**Amuc_0458 Glutamine amidotransferase class-II in Akkermansia muciniphila**

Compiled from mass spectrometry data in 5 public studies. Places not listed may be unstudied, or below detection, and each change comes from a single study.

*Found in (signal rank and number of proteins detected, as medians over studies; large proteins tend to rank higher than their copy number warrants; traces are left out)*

* cultured cells  #170 of 710 (3 studies, 130 to 220)
* feces (Mus musculus with Bacteroides caecimuris with Akkermansia muciniphila)  #2300 of 3900 (1 study)

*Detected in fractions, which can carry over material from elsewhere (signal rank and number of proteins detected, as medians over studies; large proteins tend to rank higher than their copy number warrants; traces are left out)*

* cultured cells, EV-free supernatant  #230 of 1000 (1 study)

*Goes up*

* feces of gnotobiotic mice colonized with Bacteroides caecimuris | added Akkermansia muciniphila vs Bacteroides caecimuris alone, in control mice | quantified only in wild type, +Akkermansia (n=6)
* feces of gnotobiotic mice colonized with Bacteroides caecimuris | added Akkermansia muciniphila vs Bacteroides caecimuris alone, in Hsp60-deleted mice | quantified only in Hsp60 deletion, +Akkermansia (n=6)

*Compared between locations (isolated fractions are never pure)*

* secreted fractions of Akkermansia muciniphila culture medium | extracellular vesicles vs EV-free supernatant | 28-fold lower (n=3)